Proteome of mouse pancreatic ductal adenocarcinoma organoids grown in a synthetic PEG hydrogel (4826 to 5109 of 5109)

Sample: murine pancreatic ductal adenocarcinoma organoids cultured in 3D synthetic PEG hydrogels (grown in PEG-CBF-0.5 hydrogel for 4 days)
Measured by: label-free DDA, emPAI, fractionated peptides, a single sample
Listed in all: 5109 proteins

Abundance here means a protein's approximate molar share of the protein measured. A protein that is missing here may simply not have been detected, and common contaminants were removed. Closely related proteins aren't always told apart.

rank	gene	accession	protein	share (ppm)
4826	Slco4a1	Q8K078	Solute carrier organic anion transporter family member 4A1	2.2
4827	Cry1	P97784	Cryptochrome-1	2.2
4828	Mtmr1	Q9Z2C4	Phosphatidylinositol-3-phosphate phosphatase MTMR1	2.2
4829	Orc2	Q60862	Origin recognition complex subunit 2	2.2
4830	Arhgef12	Q8R4H2	Rho guanine nucleotide exchange factor 12	2.2
4831	Spag5	Q7TME2	Sperm-associated antigen 5	2.2
4832	Fancd2	Q80V62	Fanconi anemia group D2 protein homolog	2.2
4833	Arhgap11a	Q80Y19	Rho GTPase-activating protein 11A	2.1
4834	Vldlr	P98156	Very low-density lipoprotein receptor	2.1
4835	Kank2	Q8BX02	KN motif and ankyrin repeat domain-containing protein 2	2.1
4836	Cfh	P06909	Complement factor H	2.1
4837	Shroom3	Q9QXN0	Protein Shroom3	2.1
4838	Pxdn	Q3UQ28	Peroxidasin homolog	2.1
4839	Mto1	Q923Z3	5-taurinomethyluridine-[tRNA] synthase subunit MTO1, mitochondrial	2.1
4840	Mllt10	O54826	Protein AF-10	2.1
4841	Tti1	Q91V83	TELO2-interacting protein 1 homolog	2.1
4842	Tnk1	Q99ML2	Non-receptor tyrosine-protein kinase TNK1	2.1
4843	Npnt	Q91V88	Nephronectin	2.1
4844	Cactin	Q9CS00	Splicing factor Cactin	2.1
4845	Map3k2	Q61083	Mitogen-activated protein kinase kinase kinase 2	2.1
4846	Ints8	Q80V86	Integrator complex subunit 8	2.1
4847	Ptpn9	O35239	Tyrosine-protein phosphatase non-receptor type 9	2.1
4848	Kifbp	Q6ZPU9	KIF-binding protein	2.1
4849	Eepd1	Q3TGW2	Endonuclease/exonuclease/phosphatase family domain-containing protein 1	2.1
4850	Atxn1l	P0C7T6	Ataxin-1-like	2.1
4851	Rmc1	Q8VC42	Regulator of MON1-CCZ1 complex	2.1
4852	Sirt1	Q923E4	NAD-dependent protein deacetylase sirtuin-1	2.1
4853	Lama1	P19137	Laminin subunit alpha-1	2.1
4854	Ddx11	Q6AXC6	ATP-dependent DNA helicase DDX11	2.1
4855	Smg7	Q5RJH6	Nonsense-mediated mRNA decay factor SMG7	2.1
4856	Tsc1	Q9EP53	Hamartin	2.1
4857	Maged1	Q9QYH6	Melanoma-associated antigen D1	2.1
4858	Bag3	Q9JLV1	BAG family molecular chaperone regulator 3	2.1
4859	Cep57	Q8CEE0	Centrosomal protein of 57 kDa	2.1
4860	Rpusd2	Q149F1	Pseudouridylate synthase RPUSD2	2.1
4861	Traf7	Q922B6	E3 ubiquitin-protein ligase TRAF7	2.1
4862	Kdm4b	Q91VY5	Lysine-specific demethylase 4B	2
4863	Znf106	O88466	Zinc finger protein 106	2
4864	Setd2	E9Q5F9	Histone-lysine N-methyltransferase SETD2	2
4865	Daglb	Q91WC9	Diacylglycerol lipase-beta	2
4866	Rere	Q80TZ9	Arginine-glutamic acid dipeptide repeats protein	2
4867	Lemd3	Q9WU40	Inner nuclear membrane protein Man1	2
4868	Cemip2	Q5FWI3	Cell surface hyaluronidase	2
4869	Atn1	O35126	Atrophin-1	2
4870	Nfat5	Q9WV30	Nuclear factor of activated T-cells 5	2
4871	Epm2aip1	Q8VEH5	EPM2A-interacting protein 1	2
4872	Prodh	Q9WU79	Proline dehydrogenase 1, mitochondrial	2
4873	Fem1c	Q8CEF1	Protein fem-1 homolog C	2
4874	Ptpn3	A2ALK8	Tyrosine-protein phosphatase non-receptor type 3	2
4875	Atg2a	Q6P4T0	Autophagy-related protein 2 homolog A	2
4876	Mthfr	Q9WU20	Methylenetetrahydrofolate reductase (NADPH)	2
4877	Kif14	L0N7N1	Kinesin-like protein KIF14	1.9
4878	Wdr44	Q6NVE8	WD repeat-containing protein 44	1.9
4879	Slc4a2	P13808	Anion exchange protein 2	1.9
4880	Smarcad1	Q04692	SWI/SNF-related matrix-associated actin-dependent regulator of chromatin subfamily A containing DEAD/H box 1	1.9
4881	Cenpe	Q6RT24	Centromere-associated protein E	1.9
4882	Rbsn	Q80Y56	Rabenosyn-5	1.9
4883	Znhit6	Q3UFB2	Box C/D snoRNA protein 1	1.9
4884	Arhgap22	Q8BL80	Rho GTPase-activating protein 22	1.9
4885	Lzts2	Q91YU6	Leucine zipper putative tumor suppressor 2	1.9
4886	Wwc1	Q5SXA9	Protein KIBRA	1.9
4887	Cdk13	Q69ZA1	Cyclin-dependent kinase 13	1.9
4888	Dock6	Q8VDR9	Dedicator of cytokinesis protein 6	1.9
4889	Gan	Q8CA72	Gigaxonin	1.9
4890	Crat	P47934	Carnitine O-acetyltransferase	1.9
4891	Fnbp1	Q80TY0	Formin-binding protein 1	1.9
4892	Znfx1	Q8R151	NFX1-type zinc finger-containing protein 1	1.9
4893	Rbm15b	Q6PHZ5	Putative RNA-binding protein 15B	1.9
4894	Fndc3a	Q8BX90	Fibronectin type-III domain-containing protein 3A	1.9
4895	Sik3	Q6P4S6	Serine/threonine-protein kinase SIK3	1.9
4896	Sipa1	P46062	Signal-induced proliferation-associated protein 1	1.9
4897	Camsap1	A2AHC3	Calmodulin-regulated spectrin-associated protein 1	1.9
4898	Tsc2	Q61037	Tuberin	1.9
4899	Dhx57	Q6P5D3	Putative ATP-dependent RNA helicase DHX57	1.9
4900	Ston1	Q8CDJ8	Stonin-1	1.8
4901	Troap	B7ZNG4	Tastin	1.8
4902	Haus3	Q8QZX2	HAUS augmin-like complex subunit 3	1.8
4903	Leo1	Q5XJE5	RNA polymerase-associated protein LEO1	1.8
4904	Dhx32	Q8BZS9	Putative pre-mRNA-splicing factor ATP-dependent RNA helicase DHX32	1.8
4905	Fbxo30	Q8BJL1	F-box only protein 30	1.8
4906	Arhgef10l	A2AWP8	Rho guanine nucleotide exchange factor 10-like protein	1.8
4907	Inpp5b	Q8K337	Type II inositol 1,4,5-trisphosphate 5-phosphatase	1.8
4908	Als2cl	Q60I26	ALS2 C-terminal-like protein	1.8
4909	Btrc	Q3ULA2	F-box/WD repeat-containing protein 1A	1.8
4910	Zyg11b	Q3UFS0	Protein zyg-11 homolog B	1.8
4911	Brca1	P48754	Breast cancer type 1 susceptibility protein homolog	1.8
4912	Mgat5	Q8R4G6	Alpha-1,6-mannosylglycoprotein 6-beta-N-acetylglucosaminyltransferase A	1.8
4913	Ddr1	Q03146	Epithelial discoidin domain-containing receptor 1	1.8
4914	Als2	Q920R0	Alsin	1.8
4915	Tmem131	O70472	Transmembrane protein 131	1.8
4916	Dmbt1	Q60997	Scavenger receptor cysteine-rich domain-containing protein DMBT1	1.8
4917	Fam83b	Q0VBM2	Protein FAM83B	1.8
4918	Polr3e	Q9CZT4	DNA-directed RNA polymerase III subunit RPC5	1.7
4919	Ibtk	Q6ZPR6	Inhibitor of Bruton tyrosine kinase	1.7
4920	Khnyn	Q80U38	Protein KHNYN	1.7
4921	Gpam	Q61586	Glycerol-3-phosphate acyltransferase 1, mitochondrial	1.7
4922	Kat2a	Q9JHD2	Histone acetyltransferase KAT2A	1.7
4923	Tnrc6a	Q3UHK8	Trinucleotide repeat-containing gene 6A protein	1.7
4924	Tango6	Q8C3S2	Transport and Golgi organization protein 6 homolog	1.7
4925	Pik3cb	Q8BTI9	Phosphatidylinositol 4,5-bisphosphate 3-kinase catalytic subunit beta isoform	1.7
4926	Tnks2	Q3UES3	Poly [ADP-ribose] polymerase tankyrase-2	1.7
4927	Fyco1	Q8VDC1	FYVE and coiled-coil domain-containing protein 1	1.7
4928	Qsox2	Q3TMX7	Sulfhydryl oxidase 2	1.7
4929	Pigo	Q9JJI6	GPI ethanolamine phosphate transferase 3, catalytic subunit	1.7
4930	Trio	Q0KL02	Triple functional domain protein	1.7
4931	Sipa1l1	Q8C0T5	Signal-induced proliferation-associated 1-like protein 1	1.7
4932	Bud13	Q8R149	BUD13 homolog	1.7
4933	Hjurp	Q6PG16	Holliday junction recognition protein	1.7
4934	Atp6v0a4	Q920R6	V-type proton ATPase 116 kDa subunit a 4	1.7
4935	Plekhh3	Q8VCE9	Pleckstrin homology domain-containing family H member 3	1.6
4936	Elmo2	Q8BHL5	Engulfment and cell motility protein 2	1.6
4937	Neo1	P97798	Neogenin	1.6
4938	Arid4b	A2CG63	AT-rich interactive domain-containing protein 4B	1.6
4939	Lifr	P42703	Leukemia inhibitory factor receptor	1.6
4940	Znf609	Q8BZ47	Zinc finger protein 609	1.6
4941	Gba2	Q69ZF3	Non-lysosomal glucosylceramidase	1.6
4942	Farp2	Q91VS8	FERM, ARHGEF and pleckstrin domain-containing protein 2	1.6
4943	L1cam	P11627	Neural cell adhesion molecule L1	1.6
4944	Kdm5c	P41230	Lysine-specific demethylase 5C	1.6
4945	Pde4dip	Q80YT7	Myomegalin	1.6
4946	Lpin2	Q99PI5	Phosphatidate phosphatase LPIN2	1.6
4947	Lipe	P54310	Hormone-sensitive lipase	1.6
4948	Orc3	Q9JK30	Origin recognition complex subunit 3	1.6
4949	Ap4b1	Q9WV76	AP-4 complex subunit beta-1	1.6
4950	Eef2k	O08796	Eukaryotic elongation factor 2 kinase	1.6
4951	Aff4	Q9ESC8	AF4/FMR2 family member 4	1.6
4952	Gpatch8	A2A6A1	G patch domain-containing protein 8	1.6
4953	Cep131	Q62036	Centrosomal protein of 131 kDa	1.6
4954	Atp8a1	P70704	Phospholipid-transporting ATPase IA	1.6
4955	Lpin3	Q99PI4	Phosphatidate phosphatase LPIN3	1.6
4956	Ckap2l	Q7TS74	Cytoskeleton-associated protein 2-like	1.6
4957	Tdrd7	Q8K1H1	Tudor domain-containing protein 7	1.6
4958	Rptor	Q8K4Q0	Regulatory-associated protein of mTOR	1.6
4959	Ehbp1l1	Q99MS7	EH domain-binding protein 1-like protein 1	1.6
4960	Vps13a	Q5H8C4	Intermembrane lipid transfer protein VPS13A	1.6
4961	Fbxo11	Q7TPD1	F-box only protein 11	1.6
4962	Parp12	Q8BZ20	Protein mono-ADP-ribosyltransferase PARP12	1.6
4963	Tnfaip3	Q60769	Tumor necrosis factor alpha-induced protein 3	1.6
4964	Med16	Q6PGF3	Mediator of RNA polymerase II transcription subunit 16	1.6
4965	Npc1	O35604	NPC intracellular cholesterol transporter 1	1.6
4966	Dock4	P59764	Dedicator of cytokinesis protein 4	1.5
4967	Znf280c	Q6P3Y5	Zinc finger protein 280C	1.5
4968	Evi5	P97366	Ecotropic viral integration site 5 protein	1.5
4969	Lonp2	Q9DBN5	Lon protease homolog 2, peroxisomal	1.5
4970	Efr3a	Q8BG67	Protein EFR3 homolog A	1.5
4971	Wdr91	Q7TMQ7	WD repeat-containing protein 91	1.5
4972	Man2b2	O54782	Epididymis-specific alpha-mannosidase	1.5
4973	Lzts3	A2AHG0	Leucine zipper putative tumor suppressor 3	1.5
4974	Pdpr	Q7TSQ8	Pyruvate dehydrogenase phosphatase regulatory subunit, mitochondrial	1.5
4975	Atp7b	Q64446	Copper-transporting ATPase 2	1.5
4976	Setdb1	O88974	Histone-lysine N-methyltransferase SETDB1	1.5
4977	Tcf20	Q9EPQ8	Transcription factor 20	1.5
4978	Sec16b	Q91XT4	Protein transport protein Sec16B	1.5
4979	Sytl5	Q80T23	Synaptotagmin-like protein 5	1.5
4980	Lig4	Q8BTF7	DNA ligase 4	1.5
4981	Myo19	Q5SV80	Unconventional myosin-XIX	1.5
4982	Cep170	Q6A065	Centrosomal protein of 170 kDa	1.5
4983	Wwc2	Q6NXJ0	Protein WWC2	1.5
4984	Arhgap6	O54834	Rho GTPase-activating protein 6	1.5
4985	Mttp	O08601	Microsomal triglyceride transfer protein large subunit	1.4
4986	Dhx40	Q6PE54	Probable ATP-dependent RNA helicase DHX40	1.4
4987	Dnajc16	Q80TN4	DnaJ homolog subfamily C member 16	1.4
4988	Sh3d19	Q91X43	SH3 domain-containing protein 19	1.4
4989	Smpd2	O70572	Sphingomyelin phosphodiesterase 2	1.4
4990	Adgrl2	Q8JZZ7	Adhesion G protein-coupled receptor L2	1.4
4991	Atp7a	Q64430	Copper-transporting ATPase 1	1.4
4992	Med14	A2ABV5	Mediator of RNA polymerase II transcription subunit 14	1.4
4993	Fer	P70451	Tyrosine-protein kinase Fer	1.4
4994	Vps41	Q5KU39	Vacuolar protein sorting-associated protein 41 homolog	1.4
4995	Naip2	Q9QUK4	Baculoviral IAP repeat-containing protein 1b	1.4
4996	Txndc11	Q8K2W3	Thioredoxin domain-containing protein 11	1.4
4997	Map2	P20357	Microtubule-associated protein 2	1.4
4998	Fig4	Q91WF7	Polyphosphoinositide phosphatase	1.4
4999	Ttc7a	Q8BGB2	Tetratricopeptide repeat protein 7A	1.4
5000	Ncapd3	Q6ZQK0	Condensin-2 complex subunit D3	1.4
5001	Wdr7	Q920I9	WD repeat-containing protein 7	1.3
5002	Vps13c	Q8BX70	Intermembrane lipid transfer protein VPS13C	1.3
5003	Mcm3ap	Q9WUU9	Germinal-center associated nuclear protein	1.3
5004	Senp7	Q8BUH8	Sentrin-specific protease 7	1.3
5005	Ncor2	Q9WU42	Nuclear receptor corepressor 2	1.3
5006	Phf2	Q9WTU0	Lysine-specific demethylase PHF2	1.3
5007	Mios	Q8VE19	GATOR2 complex protein MIOS	1.3
5008	Muc4	Q8JZM8	Mucin-4	1.3
5009	Hdac4	Q6NZM9	Histone deacetylase 4	1.3
5010	Rad54b	Q6PFE3	DNA repair and recombination protein RAD54B	1.3
5011	Med12	A2AGH6	Mediator of RNA polymerase II transcription subunit 12	1.3
5012	Espl1	P60330	Separin	1.3
5013	Zmym4	A2A791	Zinc finger MYM-type protein 4	1.3
5014	Zswim8	Q3UHH1	Zinc finger SWIM domain-containing protein 8	1.3
5015	Phldb1	Q6PDH0	Pleckstrin homology-like domain family B member 1	1.2
5016	Srebf2	Q3U1N2	Sterol regulatory element-binding protein 2	1.2
5017	Recql4	Q75NR7	ATP-dependent DNA helicase Q4	1.2
5018	Rai1	Q61818	Retinoic acid-induced protein 1	1.2
5019	Xpo6	Q924Z6	Exportin-6	1.2
5020	Casz1	Q9CWL2	Zinc finger protein castor homolog 1	1.2
5021	Scaf1	Q5U4C3	Splicing factor, arginine/serine-rich 19	1.2
5022	Dock9	Q8BIK4	Dedicator of cytokinesis protein 9	1.2
5023	Abl2	Q4JIM5	Tyrosine-protein kinase ABL2	1.2
5024	Bicd1	Q8BR07	Protein bicaudal D homolog 1	1.2
5025	Zzef1	Q5SSH7	Zinc finger ZZ-type and EF-hand domain-containing protein 1	1.2
5026	Phkb	Q7TSH2	Phosphorylase b kinase regulatory subunit beta	1.2
5027	Dop1b	Q3UHQ6	Protein DOP1B	1.2
5028	Map3k21	Q8VDG6	Mitogen-activated protein kinase kinase kinase 21	1.2
5029	Erbb3	Q61526	Receptor tyrosine-protein kinase erbB-3	1.2
5030	Zfp2	P08043	Zinc finger protein ZFP2	1.2
5031	Pi4ka	E9Q3L2	Phosphatidylinositol 4-kinase alpha	1.2
5032	Notch1	Q01705	Neurogenic locus notch homolog protein 1	1.1
5033	Atp13a3	Q5XF89	Polyamine-transporting ATPase 13A3	1.1
5034	Mical3	Q8CJ19	[F-actin]-monooxygenase MICAL3	1.1
5035	Bcr	Q6PAJ1	Breakpoint cluster region protein	1.1
5036	Mis18bp1	Q80WQ8	Mis18-binding protein 1	1.1
5037	Prkdc	P97313	DNA-dependent protein kinase catalytic subunit	1.1
5038	Pikfyve	Q9Z1T6	1-phosphatidylinositol 3-phosphate 5-kinase	1.1
5039	Med13	Q5SWW4	Mediator of RNA polymerase II transcription subunit 13	1.1
5040	Kif13a	Q9EQW7	Kinesin-like protein KIF13A	1.1
5041	Tyk2	Q9R117	Non-receptor tyrosine-protein kinase TYK2	1.1
5042	Mical2	Q8BML1	[F-actin]-monooxygenase MICAL2	1.1
5043	Ralgapa1	Q6GYP7	Ral GTPase-activating protein subunit alpha-1	1.1
5044	Acad10	Q8K370	Acyl-CoA dehydrogenase family member 10	1.1
5045	Taf2	Q8C176	Transcription initiation factor TFIID subunit 2	1.1
5046	Tut4	B2RX14	Terminal uridylyltransferase 4	1.1
5047	Oplah	Q8K010	5-oxoprolinase	1.1
5048	Phrf1	A6H619	PHD and RING finger domain-containing protein 1	1.1
5049	Zfyve16	Q80U44	Zinc finger FYVE domain-containing protein 16	1
5050	Ttc17	E9PVB5	Tetratricopeptide repeat protein 17	1
5051	Tasor2	Q5DTT3	Protein TASOR 2	1
5052	Arhgef17	Q80U35	Rho guanine nucleotide exchange factor 17	1
5053	Kdm6a	O70546	Lysine-specific demethylase 6A	1
5054	Sash1	P59808	SAM and SH3 domain-containing protein 1	1
5055	Txlng	Q8BHN1	Gamma-taxilin	1
5056	Nfrkb	Q6PIJ4	Nuclear factor related to kappa-B-binding protein	1
5057	Atrn	Q9WU60	Attractin	0.99
5058	Apaf1	O88879	Apoptotic protease-activating factor 1	0.97
5059	Zfyve26	Q5DU37	Zinc finger FYVE domain-containing protein 26	0.97
5060	Znf516	Q7TSH3	Zinc finger protein 516	0.96
5061	Brip1	Q5SXJ3	Fanconi anemia group J protein homolog	0.96
5062	Adar	Q99MU3	Double-stranded RNA-specific adenosine deaminase	0.96
5063	Spen	Q62504	Msx2-interacting protein	0.94
5064	Tonsl	Q6NZL6	Tonsoku-like protein	0.94
5065	Bcorl1	A2AQH4	BCL-6 corepressor-like protein 1	0.94
5066	Cdh3	P10287	Cadherin-3	0.94
5067	Rapgef2	Q8CHG7	Rap guanine nucleotide exchange factor 2	0.94
5068	Tbc1d4	Q8BYJ6	TBC1 domain family member 4	0.91
5069	Nsd3	Q6P2L6	Histone-lysine N-methyltransferase NSD3	0.91
5070	Nf1	Q04690	Neurofibromin	0.91
5071	Nsd1	O88491	Histone-lysine N-methyltransferase, H3 lysine-36 specific	0.91
5072	Madd	Q80U28	MAP kinase-activating death domain protein	0.86
5073	Abca3	Q8R420	Phospholipid-transporting ATPase ABCA3	0.83
5074	Insr	P15208	Insulin receptor	0.83
5075	Rreb1	Q3UH06	Ras-responsive element-binding protein 1	0.83
5076	Lrp5	Q91VN0	Low-density lipoprotein receptor-related protein 5	0.82
5077	Blm	O88700	RecQ-like DNA helicase BLM	0.82
5078	Fanca	Q9JL70	Fanconi anemia group A protein homolog	0.82
5079	Sorl1	O88307	Sortilin-related receptor	0.82
5080	Kmt2d	Q6PDK2	Histone-lysine N-methyltransferase 2D	0.82
5081	Dnmbp	Q6TXD4	Dynamin-binding protein	0.79
5082	Atm	Q62388	Serine-protein kinase ATM	0.77
5083	Eif2ak4	Q9QZ05	eIF-2-alpha kinase GCN2	0.77
5084	Kat6a	Q8BZ21	Histone acetyltransferase KAT6A	0.77
5085	Bltp3b	A2RSJ4	Bridge-like lipid transfer protein family member 3B	0.77
5086	Kmt2a	P55200	Histone-lysine N-methyltransferase 2A	0.76
5087	Taf1	Q80UV9	Transcription initiation factor TFIID subunit 1	0.74
5088	Mast4	Q811L6	Microtubule-associated serine/threonine-protein kinase 4	0.71
5089	Cul7	Q8VE73	Cullin-7	0.71
5090	Zzz3	Q6KAQ7	ZZ-type zinc finger-containing protein 3	0.69
5091	Dmxl1	Q6PNC0	DmX-like protein 1	0.68
5092	Arhgap32	Q811P8	Rho GTPase-activating protein 32	0.68
5093	Atr	Q9JKK8	Serine/threonine-protein kinase ATR	0.65
5094	Lrrk1	Q3UHC2	Leucine-rich repeat serine/threonine-protein kinase 1	0.62
5095	Bltp2	Q5SYL3	Bridge-like lipid transfer protein family member 2	0.62
5096	Arhgap21	Q6DFV3	Rho GTPase-activating protein 21	0.59
5097	Jmjd1c	Q69ZK6	Probable JmjC domain-containing histone demethylation protein 2C	0.56
5098	Epg5	Q80TA9	Ectopic P granules protein 5 homolog	0.54
5099	Spg11	Q3UHA3	Spatacsin	0.49
5100	Celsr1	O35161	Cadherin EGF LAG seven-pass G-type receptor 1	0.48
5101	Col12a1	Q60847	Collagen alpha-1(XII) chain	0.43
5102	Fry	E9Q8I9	Protein furry homolog	0.42
5103	Apc	Q61315	Adenomatous polyposis coli protein	0.4
5104	Kdm5a	Q3UXZ9	Lysine-specific demethylase 5A	0.35
5105	Usp34	Q6ZQ93	Ubiquitin carboxyl-terminal hydrolase 34	0.34
5106	Vps13b	Q80TY5	Intermembrane lipid transfer protein VPS13B	0.32
5107	Herc2	Q4U2R1	E3 ubiquitin-protein ligase HERC2	0.28
5108	Dmd	P11531	Dystrophin	0.15
5109	Obscn	A2AAJ9	Obscurin	0.14